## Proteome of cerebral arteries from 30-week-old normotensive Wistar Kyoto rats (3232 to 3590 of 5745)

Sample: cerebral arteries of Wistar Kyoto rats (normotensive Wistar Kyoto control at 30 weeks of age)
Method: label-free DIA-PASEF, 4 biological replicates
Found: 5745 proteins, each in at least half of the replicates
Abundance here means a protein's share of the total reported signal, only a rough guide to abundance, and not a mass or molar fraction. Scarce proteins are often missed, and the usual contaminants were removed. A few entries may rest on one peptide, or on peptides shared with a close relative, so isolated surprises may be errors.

3232. Nemf  43 ppm
3233. Lcn5 Epididymal-specific lipocalin-5  43 ppm, seen in 3 of 4
3234. Znfx1  43 ppm, seen in 3 of 4
3235. Sirpa Tyrosine-protein phosphatase non-receptor type substrate 1  43 ppm
3236. Timm21 Mitochondrial import inner membrane translocase subunit Tim21  43 ppm
3237. Rbm10 RNA-binding protein 10  43 ppm
3238. Smoc1  43 ppm
3239. Tbc1d10b  43 ppm
3240. Dnajc2 DnaJ homolog subfamily C member 2  43 ppm
3241. Mrpl3 Large ribosomal subunit protein uL3m  43 ppm
3242. Rab22a  43 ppm
3243. Nup43  43 ppm
3244. Fxn Frataxin, mitochondrial  43 ppm
3245. Sf3b5  43 ppm
3246. Arf4 ADP-ribosylation factor 4  43 ppm
3247. Prmt1 Protein arginine N-methyltransferase 1  43 ppm
3248. Dis3  43 ppm
3249. Mrps7 Small ribosomal subunit protein uS7m  43 ppm
3250. Trrap  43 ppm
3251. Nt5c3b 7-methylguanosine phosphate-specific 5'-nucleotidase  43 ppm
3252. ENSRNOG00000068816 Large ribosomal subunit protein mL50  43 ppm
3253. Tmem30a Cell cycle control protein 50A  43 ppm
3254. Ptms Parathymosin  43 ppm
3255. Fam8a1  43 ppm
3256. Cbs Cystathionine beta-synthase  43 ppm
3257. Tbce Tubulin-specific chaperone E  43 ppm
3258. Slfn5  43 ppm
3259. Osgep tRNA N6-adenosine threonylcarbamoyltransferase  43 ppm
3260. Ighmbp2 DNA-binding protein SMUBP-2  43 ppm
3261. Atxn2  43 ppm
3262. Jam2  43 ppm
3263. Setd3 Actin-histidine N-methyltransferase  43 ppm
3264. Slc2a12  43 ppm
3265. Sigmar1 Sigma non-opioid intracellular receptor 1  43 ppm
3266. Sf3b6  43 ppm
3267. Kif2a Kinesin-like protein KIF2A  43 ppm
3268. Fam210a Protein FAM210A  43 ppm
3269. Pcbd1 Pterin-4-alpha-carbinolamine dehydratase  43 ppm
3270. Mvb12a Multivesicular body subunit 12A  43 ppm
3271. Dnajc6  43 ppm
3272. Lyn Tyrosine-protein kinase Lyn  43 ppm
3273. Atp2b3 Plasma membrane calcium-transporting ATPase 3  43 ppm
3274. Trappc9  42 ppm
3275. Mrps27  42 ppm
3276. Tax1bp3 Tax1-binding protein 3  42 ppm
3277. Gatad2b  42 ppm
3278. Osbpl11  42 ppm
3279. Dip2c  42 ppm
3280. Prpf31  42 ppm
3281. Tm9sf1 Transmembrane 9 superfamily member 1  42 ppm
3282. Ctdsp1  42 ppm
3283. Baz1b  42 ppm
3284. Evi5  42 ppm
3285. Rnf14  42 ppm
3286. Nup85 Nuclear pore complex protein Nup85  42 ppm
3287. Ube2g2  42 ppm
3288. Serinc3  42 ppm
3289. Agfg1 Arf-GAP domain and FG repeat-containing protein 1  42 ppm
3290. Eif5a Eukaryotic translation initiation factor 5A-1  42 ppm
3291. Gadd45gip1 Large ribosomal subunit protein mL64  42 ppm
3292. Vps37a  42 ppm
3293. Dhx36 ATP-dependent DNA/RNA helicase DHX36  42 ppm
3294. Akt1s1  42 ppm
3295. Fbxo2  42 ppm
3296. Mpped2 Metallophosphoesterase MPPED2  42 ppm
3297. Adsl  42 ppm
3298. Brap  42 ppm
3299. Ptpmt1 Phosphatidylglycerophosphatase and protein-tyrosine phosphatase 1  42 ppm
3300. Cfh  42 ppm
3301. Grip2 Glutamate receptor-interacting protein 2  42 ppm
3302. Gmpr GMP reductase 1  42 ppm
3303. Rfk  42 ppm
3304. Usp4 Ubiquitin carboxyl-terminal hydrolase 4  42 ppm
3305. Armc8  42 ppm
3306. Ctsl Procathepsin L  42 ppm
3307. Lamtor4  42 ppm
3308. Omg  42 ppm
3309. Tsc2 Tuberin  42 ppm
3310. Epha2  42 ppm
3311. Mrps2  42 ppm
3312. Aif1 Allograft inflammatory factor 1  42 ppm
3313. Atl1 Atlastin-1  41 ppm
3314. Ndufaf3 NADH dehydrogenase [ubiquinone] 1 alpha subcomplex assembly factor 3  41 ppm
3315. Cyp4f5 Cytochrome P450 4F5  41 ppm
3316. Ppox  41 ppm
3317. LOC100361913  41 ppm
3318. Arl6ip6 ADP-ribosylation factor-like protein 6-interacting protein 6  41 ppm
3319. Mst1r  41 ppm
3320. Bloc1s5 Biogenesis of lysosome-related organelles complex 1 subunit 5  41 ppm
3321. Eif2b2 Translation initiation factor eIF2B subunit beta  41 ppm
3322. Copz2  41 ppm
3323. Cdk6  41 ppm
3324. Ralgapa1 Ral GTPase-activating protein subunit alpha-1  41 ppm
3325. Iqsec1 IQ motif and SEC7 domain-containing protein 1  41 ppm
3326. Pde1a  41 ppm
3327. Ormdl2  41 ppm
3328. Mrps5  41 ppm
3329. Prkab1 5'-AMP-activated protein kinase subunit beta-1  41 ppm
3330. Lsm1  41 ppm
3331. Pi4kb Phosphatidylinositol 4-kinase beta  41 ppm
3332. Tbc1d17  41 ppm
3333. Snf8 Vacuolar-sorting protein SNF8  41 ppm
3334. Eif2ak2 Interferon-induced, double-stranded RNA-activated protein kinase  41 ppm
3335. Adcy9  41 ppm
3336. Zc3hc1  41 ppm
3337. Mfsd10  41 ppm
3338. Scara5  41 ppm, seen in 3 of 4
3339. Clcn3 H(+)/Cl(-) exchange transporter 3  41 ppm
3340. Gmpr2  41 ppm
3341. Acyp2 Acylphosphatase-2  41 ppm
3342. Impact Protein IMPACT  41 ppm
3343. Rela Transcription factor p65  41 ppm
3344. Rps6ka4  40 ppm
3345. Hcfc1 Host cell factor 1  40 ppm
3346. Tsr2  40 ppm
3347. Nudt19 Acyl-coenzyme A diphosphatase NUDT19  40 ppm
3348. Map3k6  40 ppm, seen in 3 of 4
3349. Brd4  40 ppm
3350. Tmem97 Sigma intracellular receptor 2  40 ppm
3351. Ank1  40 ppm
3352. Mrpl49  40 ppm
3353. Mrps25 Small ribosomal subunit protein mS25  40 ppm
3354. Myo18a Unconventional myosin-XVIIIa  40 ppm
3355. Caskin2  40 ppm
3356. Sfr1 Swi5-dependent recombination DNA repair protein 1 homolog  40 ppm
3357. Aldh3a1 Aldehyde dehydrogenase, dimeric NADP-preferring  40 ppm
3358. Eef2k Eukaryotic elongation factor 2 kinase  40 ppm
3359. Eipr1 EARP and GARP complex-interacting protein 1  40 ppm
3360. P3h4 Endoplasmic reticulum protein SC65  40 ppm, seen in 2 of 4
3361. Nras GTPase NRas  40 ppm
3362. Dnah10  40 ppm, seen in 2 of 4
3363. Lamtor3 Ragulator complex protein LAMTOR3  40 ppm
3364. Agps Alkyldihydroxyacetonephosphate synthase, peroxisomal  40 ppm
3365. Nop16 Nucleolar protein 16  40 ppm
3366. Acot11  40 ppm
3367. Gtf2i General transcription factor II-I  40 ppm
3368. Prpf3  40 ppm
3369. Vamp5 Vesicle-associated membrane protein 5  40 ppm
3370. Myoz2  40 ppm
3371. Arhgef11 Rho guanine nucleotide exchange factor 11  40 ppm
3372. Osbpl9  40 ppm
3373. Ndufaf2  40 ppm
3374. Prkaa2 5'-AMP-activated protein kinase catalytic subunit alpha-2  40 ppm
3375. Tulp3  40 ppm
3376. Oxr1 Oxidation resistance protein 1  40 ppm
3377. Xrcc6  40 ppm
3378. Higd1a HIG1 domain family member 1A, mitochondrial  40 ppm
3379. Tgfbrap1  40 ppm
3380. Pitpnm2  40 ppm
3381. Golga5 Golgin subfamily A member 5  40 ppm
3382. Slc30a1 Proton-coupled zinc antiporter SLC30A1  40 ppm
3383. Abhd6 Monoacylglycerol lipase ABHD6  40 ppm
3384. Man2a2  40 ppm
3385. Alg9  39 ppm
3386. Nt5c3a  39 ppm
3387. Gpx3 Glutathione peroxidase 3  39 ppm
3388. Pld2 Phospholipase D2  39 ppm
3389. Chmp1b2  39 ppm
3390. Dip2b  39 ppm
3391. Alg5  39 ppm
3392. Cad  39 ppm
3393. Mavs Mitochondrial antiviral-signaling protein  39 ppm
3394. Pi4ka Phosphatidylinositol 4-kinase alpha  39 ppm
3395. Lins1  39 ppm
3396. Antxr2  39 ppm
3397. Acot13  39 ppm
3398. Plbd2 Putative phospholipase B-like 2  39 ppm
3399. Acox1 Peroxisomal acyl-coenzyme A oxidase 1  39 ppm
3400. Fabp7 Fatty acid-binding protein, brain  39 ppm
3401. L2hgdh  39 ppm
3402. Ccm2  39 ppm
3403. Ptprc Receptor-type tyrosine-protein phosphatase C  39 ppm
3404. Inpp4b Type II inositol 3,4-bisphosphate 4-phosphatase  39 ppm
3405. Nup188  39 ppm
3406. Ptprg  39 ppm
3407. Ciao1 Probable cytosolic iron-sulfur protein assembly protein CIAO1  39 ppm
3408. Ache Acetylcholinesterase  39 ppm
3409. Tcea1 Transcription elongation factor A protein 1  39 ppm
3410. ENSRNOG00000069456 Nicotinamide riboside kinase 1  39 ppm
3411. Abhd3  39 ppm
3412. Maip1 m-AAA protease-interacting protein 1, mitochondrial  39 ppm
3413. Sbf2  39 ppm
3414. Scarf2  39 ppm
3415. Glt8d2  39 ppm
3416. Arvcf Splicing regulator ARVCF  39 ppm
3417. Bag1 BAG family molecular chaperone regulator 1  39 ppm
3418. Gpsm1 G-protein-signaling modulator 1  39 ppm
3419. Tbl1xr1  39 ppm
3420. Dmac2 Distal membrane-arm assembly complex protein 2  39 ppm
3421. Ostc Oligosaccharyltransferase complex subunit OSTC  39 ppm
3422. Ciao3 Cytosolic iron-sulfur assembly component 3  39 ppm
3423. Tbcc  39 ppm
3424. Dpy19l3  39 ppm
3425. Ube3c  39 ppm
3426. Tmem214 Transmembrane protein 214  39 ppm
3427. Cog7 Conserved oligomeric Golgi complex subunit 7  39 ppm
3428. Rnls Renalase  39 ppm
3429. Gtf3c1 General transcription factor 3C polypeptide 1  39 ppm
3430. Pomk Protein O-mannose kinase  39 ppm
3431. Pak1 Serine/threonine-protein kinase PAK 1  39 ppm
3432. Trip4  39 ppm
3433. Commd9  39 ppm
3434. Calcrl Calcitonin gene-related peptide type 1 receptor  39 ppm
3435. Mycbp2  39 ppm
3436. Erlec1  39 ppm
3437. Add2 Beta-adducin  39 ppm
3438. Aox1 Aldehyde oxidase 1  39 ppm
3439. Tmem19 Transmembrane protein 19  39 ppm
3440. Arfgap1 ADP-ribosylation factor GTPase-activating protein 1  39 ppm
3441. Zranb2 Zinc finger Ran-binding domain-containing protein 2  39 ppm
3442. Vps52 Vacuolar protein sorting-associated protein 52 homolog  39 ppm
3443. Engase  38 ppm
3444. Arl6  38 ppm
3445. Marcksl1 MARCKS-related protein  38 ppm
3446. Atp8a1  38 ppm
3447. Wdr77 Methylosome protein WDR77  38 ppm
3448. Ndufaf6 NADH dehydrogenase (ubiquinone) complex I, assembly factor 6  38 ppm
3449. Sdk2  38 ppm
3450. Them4 Acyl-coenzyme A thioesterase THEM4  38 ppm
3451. Eif3j Eukaryotic translation initiation factor 3 subunit J  38 ppm
3452. Rpe  38 ppm
3453. Slc4a7 Sodium bicarbonate cotransporter 3  38 ppm
3454. Commd6  38 ppm
3455. Ube2o  38 ppm
3456. Llgl1 Lethal(2) giant larvae protein homolog 1  38 ppm
3457. Ncs1 Neuronal calcium sensor 1  38 ppm
3458. Gfpt1 Glutamine--fructose-6-phosphate aminotransferase [isomerizing] 1  38 ppm
3459. Rabgef1  38 ppm
3460. Gab2 GRB2-associated-binding protein 2  38 ppm
3461. Ube2z Ubiquitin-conjugating enzyme E2 Z  38 ppm
3462. Trim3 Tripartite motif-containing protein 3  38 ppm
3463. Fam49a  38 ppm
3464. Adap1  38 ppm
3465. Dock10  38 ppm
3466. Arpin  38 ppm
3467. Jak1  38 ppm
3468. Clasp1  38 ppm
3469. Htra2  38 ppm
3470. Lgals9 Galectin-9  38 ppm
3471. Srsf11  38 ppm
3472. Nr2c2ap  38 ppm
3473. Vldlr Very low-density lipoprotein receptor  38 ppm
3474. Cers2  38 ppm
3475. Adam15 Disintegrin and metalloproteinase domain-containing protein 15  38 ppm
3476. Cfap418 Cilia- and flagella-associated protein 418  38 ppm
3477. Micos10 MICOS complex subunit Mic10  38 ppm
3478. AABR07034438.1 UBX domain-containing protein 7  38 ppm
3479. Pomt1 Protein O-mannosyl-transferase 1  38 ppm
3480. Stx8 Syntaxin-8  38 ppm
3481. Rasa1 Ras GTPase-activating protein 1  38 ppm
3482. Dip2a  38 ppm
3483. Spock2  38 ppm
3484. Rhot2 Mitochondrial Rho GTPase 2  38 ppm
3485. Sumf1  38 ppm
3486. Dgat1 Diacylglycerol O-acyltransferase 1  38 ppm
3487. Wnk1 Serine/threonine-protein kinase WNK1  38 ppm
3488. Pef1 Peflin  38 ppm
3489. Gng7 Guanine nucleotide-binding protein G(I)/G(S)/G(O) subunit gamma-7  38 ppm
3490. Lsm12  38 ppm
3491. Rab23  38 ppm
3492. Serinc1 Serine incorporator 1  38 ppm
3493. Taf6 Transcription initiation factor TFIID subunit 6  37 ppm
3494. Nek7 Serine/threonine-protein kinase Nek7  37 ppm
3495. Stx3 Syntaxin-3  37 ppm
3496. Psat1  37 ppm
3497. Efnb1 Ephrin-B1  37 ppm
3498. Prkci Protein kinase C iota type  37 ppm
3499. Prcp  37 ppm
3500. Hdgfl2 Hepatoma-derived growth factor-related protein 2  37 ppm
3501. Slc22a2 Solute carrier family 22 member 2  37 ppm
3502. Top1 DNA topoisomerase 1  37 ppm
3503. Smap2  37 ppm
3504. Atp6v1g2  37 ppm
3505. Alad Delta-aminolevulinic acid dehydratase  37 ppm
3506. Sos1  37 ppm
3507. Adcy6 Adenylate cyclase type 6  37 ppm
3508. Paxx  37 ppm
3509. Adamtsl4 ADAMTS-like protein 4  37 ppm
3510. Itm2b Integral membrane protein 2B  37 ppm
3511. Pum2  37 ppm
3512. Mical1 [F-actin]-monooxygenase MICAL1  37 ppm
3513. Glipr2  37 ppm
3514. Daglb Diacylglycerol lipase-beta  37 ppm
3515. Axl  37 ppm
3516. Osbpl5  37 ppm
3517. Htt Huntingtin  37 ppm
3518. Dcaf7  37 ppm
3519. Daam2  37 ppm
3520. Eif2b5 Translation initiation factor eIF2B subunit epsilon  37 ppm
3521. Lrba  37 ppm
3522. Ccny  37 ppm
3523. Ppid Peptidyl-prolyl cis-trans isomerase D  37 ppm
3524. Tm2d2 TM2 domain-containing protein 2  37 ppm
3525. Dynlt1 Dynein light chain Tctex-type 1  37 ppm
3526. Nudt14  37 ppm
3527. Gtf3c4  37 ppm
3528. Cadm4 Cell adhesion molecule 4  37 ppm
3529. Arl2 ADP-ribosylation factor-like protein 2  37 ppm
3530. Cwf19l1  37 ppm
3531. Trmt1  37 ppm
3532. Gns  37 ppm
3533. Tnr Tenascin-R  37 ppm
3534. Akt3 RAC-gamma serine/threonine-protein kinase  37 ppm
3535. Trip11  37 ppm
3536. Rint1  37 ppm
3537. Nup107 Nuclear pore complex protein Nup107  37 ppm
3538. Mrps33  36 ppm
3539. Itgam  36 ppm
3540. Sdf2l1  36 ppm
3541. Lage3  36 ppm, seen in 3 of 4
3542. Timm17b  36 ppm
3543. Ssu72 RNA polymerase II subunit A C-terminal domain phosphatase SSU72  36 ppm
3544. ENSRNOG00000063112 UDP-glucose glycoprotein glucosyltransferase 2  36 ppm
3545. Vps39  36 ppm
3546. Uvrag  36 ppm
3547. Mix23  36 ppm
3548. Stag1  36 ppm
3549. Ank3 Ankyrin-3  36 ppm
3550. Arhgap21  36 ppm
3551. Snrpa  36 ppm
3552. Tmem106b Transmembrane protein 106B  36 ppm
3553. Thtpa Thiamine-triphosphatase  36 ppm
3554. Mink1 Misshapen-like kinase 1  36 ppm
3555. Islr  36 ppm
3556. Ddrgk1  36 ppm
3557. Gatd1  36 ppm
3558. Chn2 Beta-chimaerin  36 ppm
3559. Cyp26b1 Cytochrome P450 26B1  36 ppm
3560. Pts 6-pyruvoyl tetrahydrobiopterin synthase  36 ppm
3561. Miga2  36 ppm
3562. Dbh Dopamine beta-hydroxylase  36 ppm
3563. Dnajb12  36 ppm
3564. Pik3c3 Phosphatidylinositol 3-kinase catalytic subunit type 3  36 ppm
3565. Kdm1a  36 ppm
3566. Thoc7  36 ppm
3567. Cped1  36 ppm
3568. Pip4k2a Phosphatidylinositol 5-phosphate 4-kinase type-2 alpha  36 ppm
3569. Txndc9 Thioredoxin domain-containing protein 9  36 ppm
3570. Vps33b Vacuolar protein sorting-associated protein 33B  36 ppm
3571. Ccdc91 Coiled-coil domain-containing protein 91  36 ppm
3572. Tppp Tubulin polymerization-promoting protein  36 ppm
3573. Mug1 Murinoglobulin-1  36 ppm
3574. Syt1 Synaptotagmin-1  36 ppm
3575. Supt6h  36 ppm
3576. Fhit Bis(5'-adenosyl)-triphosphatase  36 ppm
3577. Dmxl1  36 ppm
3578. Pla2g15 Lysosomal phospholipase A and acyltransferase  36 ppm
3579. Spag17  36 ppm
3580. Fuca1 Tissue alpha-L-fucosidase  36 ppm
3581. Polr2d  36 ppm
3582. Phkb  36 ppm
3583. Asns Asparagine synthetase [glutamine-hydrolyzing]  36 ppm
3584. Dhrs7b Dehydrogenase/reductase SDR family member 7B  36 ppm
3585. Rab4a Ras-related protein Rab-4A  36 ppm
3586. Marchf5  36 ppm
3587. Slc9a6 Sodium/hydrogen exchanger 6  36 ppm
3588. Hrg Histidine-rich glycoprotein  36 ppm
3589. Fbxw17  35 ppm
3590. Phb1 Prohibitin 1  35 ppm